## PTAC6 – PLASTID TRANSCRIPTIONALLY ACTIVE protein 6, chloroplastic in Arabidopsis thaliana

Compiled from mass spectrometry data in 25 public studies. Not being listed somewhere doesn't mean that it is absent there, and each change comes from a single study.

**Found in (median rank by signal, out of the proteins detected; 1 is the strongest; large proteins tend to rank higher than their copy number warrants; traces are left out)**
- leaf	rank 1500 of 3100 (3 studies, 1300 to 3000)
- seedling	rank 2000 of 4800 (12 studies, middle half 1700 to 2200)
- rosette	rank 2100 of 4600 (2 studies, 1900 to 2200)
- root	rank 2600 of 5500 (2 studies, 660 to 4500)
- shoot	rank 2600 of 5200 (4 studies, 1400 to 3800)
- whole plant	rank 3900 of 7700 (2 studies, 2700 to 5100)

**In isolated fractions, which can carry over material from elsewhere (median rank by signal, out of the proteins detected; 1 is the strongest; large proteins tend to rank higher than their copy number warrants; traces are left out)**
- shoot, thylakoids	rank 700 of 2600 (1 study)

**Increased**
- whole seedlings of Arabidopsis thaliana Col-0 grown 3 days in the dark | 24 h white light vs 0 h (etiolated) | 5.4× (n=3)
- whole seedlings of Arabidopsis thaliana Col-0 grown 3 days in the dark | 72 h white light vs 0 h (etiolated) | 9.1× (n=3)
- whole seedlings of Arabidopsis thaliana Col-0 grown 3 days in the dark | 96 h white light vs 0 h (etiolated) | 8× (n=3)

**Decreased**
- Arabidopsis thaliana Col-0 plants | carbon starvation vs control with carbon | 3.2× (n=4)
- Arabidopsis thaliana Col-0 plants | nitrogen starvation vs control with nitrogen | 5.3× (n=4)
- Arabidopsis thaliana plants | carbon starvation vs control with carbon, in atg5 knockout | 4.6× (n=4)
- Arabidopsis thaliana plants | nitrogen starvation vs control with nitrogen, in atg5 knockout | 13× (n=4); this study has 3 more such comparisons

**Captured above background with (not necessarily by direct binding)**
- anti-GFP pull-downs from leaves of adult Arabidopsis thaliana plants inoculated with Pseudomonas syringae pv. tomato DC3000 hrcC- | YFP-RH3 pull-down vs untransformed control, Pst DC3000 hrcC- inoculated | 5.2× (n=3)
- anti-GFP pull-downs from leaves of adult Arabidopsis thaliana plants inoculated with Pseudomonas syringae pv. tomato DC3000 (HopZ1a) | YFP-RH3 pull-down vs untransformed control, Pst DC3000 (HopZ1a) inoculated | 3.7× (n=3)
- anti-GFP pull-downs from nucleus-enriched extracts of 10-day-old Arabidopsis thaliana seedlings | ACINUS-VENUS-TurboID pull-down vs YFP-TurboID control pull-down | quantified only in ACINUS bait (n=3)